## Full-length MAVS anti-FLAG pull-down versus eDHFR control in human HEK293T cells

Human HEK293T cells were transfected with FLAG-tagged full-length MAVS, and protein complexes were captured from lysates with anti-FLAG antibody. The control was a FLAG-tagged bacterial enzyme, eDHFR, which should have no specific human partners. MAVS is an adaptor on the outer mitochondrial membrane: its N-terminal CARD domain relays signals from the viral RNA sensors RIG-I and MDA5 to trigger type I interferon production. The experiment was run to compare the partners of canonical MAVS with those of a shorter N-terminal proteoform.

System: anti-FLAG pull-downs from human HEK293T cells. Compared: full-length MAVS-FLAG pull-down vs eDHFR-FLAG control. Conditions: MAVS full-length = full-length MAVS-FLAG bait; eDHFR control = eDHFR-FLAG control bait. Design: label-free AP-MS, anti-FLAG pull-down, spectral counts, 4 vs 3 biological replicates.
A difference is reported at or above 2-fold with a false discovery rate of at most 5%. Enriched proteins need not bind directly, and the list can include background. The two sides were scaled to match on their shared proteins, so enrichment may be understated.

Of 2160 proteins compared, 7 were enriched.

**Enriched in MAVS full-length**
  MAVS – Mitochondrial antiviral-signaling protein: 27-fold, 4/4 agree
  LTA4H – Leukotriene A-4 hydrolase: 4.5-fold, 4/4 agree

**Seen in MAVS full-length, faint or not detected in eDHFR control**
  STAT1 – Signal transducer and activator of transcription 1-alpha/beta: 4/4 replicates
  IFIT3 – Interferon-induced protein with tetratricopeptide repeats 3: 4/4 replicates
  IFIT1/IFIT1B – Antiviral innate immune response effector IFIT1: 4/4 replicates
  ISG15 – Ubiquitin-like protein ISG15: 4/4 replicates
  IFIT2 – Interferon-induced protein with tetratricopeptide repeats 2: 4/4 replicates

Apart from the bait, most enriched proteins are interferon-stimulated gene products (STAT1, ISG15 and IFIT1, IFIT2 and IFIT3), and none were detected in the control. Overexpressed full-length MAVS is known to switch on interferon signalling by itself. These proteins may therefore be more abundant in the transfected cells and may not all bind MAVS directly.